## LPI 20:5

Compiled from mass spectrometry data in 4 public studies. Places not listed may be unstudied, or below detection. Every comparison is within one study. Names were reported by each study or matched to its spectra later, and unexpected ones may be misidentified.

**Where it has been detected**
skeletal muscle (Danio rerio) — 1 study
blood serum (Homo sapiens) — 1 study
adrenal gland (Mus musculus) — 1 study
brown adipose tissue (Mus musculus) — 1 study
kidney (Mus musculus) — 1 study
liver (Mus musculus) — 1 study
small intestine (Mus musculus) — 1 study
Neuro2A cells (Mus musculus) — 1 study

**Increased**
Fads2 knockout vs wild type [brown adipose tissue of 8-10 week old male C57BL/6J mice]: 3.4-fold (n=3)
Fads2 knockout vs wild type [kidney of 8-10 week old male C57BL/6J mice]: 3.2-fold (n=3)
Fads2 knockout vs wild type [liver of 8-10 week old male C57BL/6J mice]: 7.2-fold (n=3)